Title: CSDE1 Cold shock domain containing E1 in Sus scrofa [A0A287B2T9]

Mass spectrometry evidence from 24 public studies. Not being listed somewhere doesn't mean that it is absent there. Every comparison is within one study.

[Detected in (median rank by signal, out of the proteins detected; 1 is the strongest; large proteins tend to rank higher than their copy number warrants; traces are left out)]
- anterior pituitary cells	no. 580 of 6400 (1 study)
- cerebral cortex	no. 660 of 4600 (1 study)
- pancreatic ductal organoids	no. 1100 of 8300 (1 study)
- granulosa cells	no. 730 of 3700 (2 studies, 310 to 1100)
- caudate nucleus	no. 920 of 5100 (1 study)
- endometrium	no. 950 of 5100 (1 study)
- cecum	no. 830 of 3500 (1 study)
- left ventricle	no. 1000 of 5000 (1 study)
- left atrium	no. 1100 of 5200 (1 study)
- right ventricle	no. 1100 of 5000 (1 study)
- peripheral blood mononuclear cells	no. 810 of 2800 (1 study)
- IPEC-J2 cells	no. 690 of 2000 (1 study)
- right atrium	no. 1200 of 5200 (1 study)
- IPEC-J2 cells (Sus scrofa with Salmonella enterica)	no. 780 of 2100 (1 study)
- liver	no. 1400 of 5600 (1 study)
- stomach pylorus	no. 1000 of 3000 (1 study)
- pituitary gland	no. 1500 of 6400 (1 study)
- proximal colon	no. 1100 of 3500 (1 study)
- longissimus dorsi muscle	no. 1400 of 5100 (1 study)
- pancreas	no. 1600 of 6500 (2 studies, 1500 to 1700)
- lung	no. 1500 of 4600 (1 study)
- jejunum	no. 1300 of 3500 (1 study)
- oocytes	no. 970 of 1700 (1 study)
- kidney	no. 1500 of 3300 (1 study)
- airway leukocytes	no. 1200 of 2400 (1 study)
- breast	no. 1200 of 2200 (1 study)
- skeletal muscle	no. 1400 of 3000 (1 study)
- artery	no. 1300 of 2100 (1 study)
- lung	no. 1900 of 4200 (2 studies, 1400 to 2500)
- distal colon	no. 1900 of 3200 (1 study)
- lung lower lobe	no. 2000 of 3200 (1 study)
- ileum	no. 2000 of 3300 (1 study)
- lung upper lobe	no. 2000 of 2900 (1 study)
- heart left ventricle	no. 2300 of 3500 (1 study)

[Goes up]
- 6 months vs 0 months old, large-body Lijiang pigs [longissimus dorsi muscle of large-body Lijiang pigs]: 1.5-fold (n=3)
- 6 months vs 0 months old, small-body Lijiang pigs [longissimus dorsi muscle of small-body Lijiang pigs]: 1.5-fold (n=3)